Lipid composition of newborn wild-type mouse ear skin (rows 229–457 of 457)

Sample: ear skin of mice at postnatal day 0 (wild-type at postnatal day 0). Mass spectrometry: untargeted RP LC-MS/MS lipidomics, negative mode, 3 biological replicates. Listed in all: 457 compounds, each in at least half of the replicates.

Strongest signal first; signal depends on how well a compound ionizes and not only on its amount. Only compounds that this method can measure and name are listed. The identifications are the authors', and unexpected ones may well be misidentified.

- PG 18:1_18:1
- LPC 25:0
- PE P-18:0/20:1
- Cer 17:1;O2/32:0
- LPC 23:0
- PE 17:1_18:1
- PE 24:0_20:4
- PC 18:0_22:5
- PI 18:0_22:4
- Cer 18:1;O2/34:1
- LPI 18:0
- PI 16:1_18:2
- SM 14:0;O2/19:1
- PC 14:0_14:0
- PI 17:0_18:2
- SM 20:0;O2/21:1
- HexCer 18:1;O2/23:0
- Cer 18:1;O2/18:1
- Cer 17:0;O2/16:0;O
- Cer 18:1;O2/28:1
- CerEOS 64:3
- SM 14:1;O2/29:0
- PI 16:0_16:1
- Cer 17:0;O3/24:0
- PG 22:6_22:6
- SM 16:1;O2/16:0
- Cer 18:0;O3/26:0;O
- PI 17:0_20:4
- LPC 26:0
- PC 24:1_18:2
- FA 25:1
- FA 29:0
- PI 18:1_22:6
- PE P-16:0/24:4
- PS 16:0_16:1
- Cer 18:1;O2/30:1
- PC 22:1_18:2
- PE P-15:0/18:1
- Cer 18:1;O2/20:0
- PE P-17:0/20:4
- Cer 18:2;O2/16:0
- PC P-16:0/20:4
- PC P-18:0/20:4
- PE 16:0_18:0
- PS 20:0_18:1
- Cer 16:1;O2/24:0;O
- PI 16:1_16:1
- PE 18:0_22:5
- Cer 18:1;O2/17:0;O
- HexCer 18:1;O2/28:0
- PS 16:0_20:4
- PC P-16:0/18:1
- PC P-16:0/16:0
- CerEOS 74:4
- HexCer 20:2;O2/24:0
- PC 20:2_20:4
- PE 15:0_18:2
- Cer 17:1;O2/22:0
- FA 22:5
- PE 22:1_20:4
- PS 18:1_20:4
- PE 18:1_22:1
- Cer 18:0;O2/30:0
- PG 18:1_18:2
- PC 17:1_18:2
- PE 16:0_16:0
- SM 20:2;O2/20:0
- PC 18:0_22:4
- Cer 18:0;O3/26:1;O
- FA 20:3
- PC P-18:0/18:1
- PS 20:0_18:2
- Cer 17:1;O2/16:0
- FAHFA 18:2/36:0
- PE P-17:0/18:1
- PI 18:1_22:5
- PG 16:1_18:1
- LPC 24:1
- PE P-16:0/16:0
- PG 18:2_22:6
- FAHFA 18:2/28:0
- CerEOS 73:4
- Cer 18:1;O2/18:0;O
- LPC 20:0
- PE P-18:0/16:0
- PC 16:1_18:3
- FAHFA 18:2/37:1
- PE P-18:0/22:5
- LPE 22:6
- SM 14:1;O2/21:0
- PE P-20:0/22:4
- HexCer 18:1;O2/20:0
- FA 36:1
- PC 17:0_20:4
- PE P-17:0/22:6
- Cer 18:1;O2/17:0
- Cer 18:1;O2/36:1
- PG 16:0_18:2
- FA 31:0
- SM 21:2;O2/20:0
- CerEOS 72:3
- PC P-18:0/22:6
- CerEOS 62:3
- PE 17:1_18:2
- PC P-18:0/18:2
- PC P-16:0/22:5
- HexCer 18:1;O2/24:2
- FA 20:2
- FAHFA 18:2/26:0
- FAHFA 18:2/35:0
- LPE 24:0
- PI 16:0_16:2
- PE P-15:0/20:4
- PC P-16:0/18:2
- LPC 16:1
- PC 23:0_18:2
- PE 16:2_18:2
- LPG 24:0
- PE 17:0_20:4
- Cer 18:1;O2/32:2
- Cer 18:2;O2/16:0;O
- PE 24:1_20:4
- LPC 18:2
- PE 18:1_19:1
- CerEOS 71:3
- LPI 18:1
- Cer 18:0;O2/18:0
- PI 16:1_20:4
- Cer 18:0;O3/24:0;O
- PE P-20:0/22:6
- LPE 18:2
- FA 24:2
- PE P-15:0/22:6
- LPI 16:0
- LPE 20:4
- SM 22:2;O2/22:1
- Cer 18:1;O2/22:1
- CerEOS 62:1
- PE P-17:0/18:2
- Cer 17:1;O2/36:1
- LPI 20:4
- OAHFA 18:1/40:1
- Cer 17:0;O2/30:0
- PC P-16:0/22:6
- PC 18:2_24:2
- PG 18:2_18:2
- PE P-15:0/18:2
- Cer 18:0;O2/18:0;O
- PE P-17:0/22:5
- SM 14:0;O2/26:0
- Cer 18:1;O2/20:1
- SM 17:1;O2/22:0
- LPS 18:0
- PE 22:0_20:4
- CerEOS 73:5
- Cer 18:1;O2/14:0
- PE P-14:0/20:4
- Cer 22:0;O3/20:1;O
- FA 38:1
- LPC 21:0
- LPG 18:1
- Cer 18:1;O2/34:2
- FA 33:1
- FA 31:1
- FA 34:2
- PC 25:0_18:2
- LPC 14:0
- Cer 18:1;O2/34:0
- SM 22:2;O2/20:0
- PC 19:0_18:2
- Cer 20:0;O2/18:0
- PE P-17:0/22:4
- CerEOS 63:3
- FA 19:1
- FA 23:1
- PC 19:1_18:2
- Cer 17:1;O2/20:0
- Cer 18:1;O2/36:2
- PS 18:2_22:6
- Cer 17:1;O2/18:1
- LPC 15:0
- CerEOS 64:1
- PG 20:4_22:6
- PC P-18:0/22:4
- PG 22:5_22:6
- LPC 17:0
- LPC 20:4
- FA 40:1
- Cer 16:0;O2/16:0;O
- CerEOS 61:3
- Cer 18:1;O2/38:1
- SM 14:1;O2/23:0
- FA 22:2
- LPS 18:1
- FA 26:2
- PS 22:6_22:6
- LPC 22:6
- LPE 22:0
- LPG 22:6
- PE P-19:0/20:4
- LPG 16:0
- Cer 18:0;O3/22:0;O
- Cer 17:1;O2/30:0;O
- Cer 18:1;O2/18:2
- FA 42:1
- LPC 22:1
- LPC 20:1
- FA 16:2
- Cer 18:0;O3/18:0
- Cer 18:1;O2/22:0;O
- FAHFA 18:2/24:0
- FA 44:1
- LPG 18:2
- Cer 17:0;O3/16:0;O
- LPS 22:6
- LPI 18:2
- Cer 18:1;O2/20:0;O
- Cer 18:0;O3/32:2
- FA 21:1
- LPC 20:2
- PS 22:5_22:6
- PG 20:5_22:6
- FA 37:1
- Cer 17:1;O2/20:1
- FAHFA 20:4/18:1
- LPS 18:2
- FA 39:1
- Cer 16:1;O2/22:0;O
- FA 41:1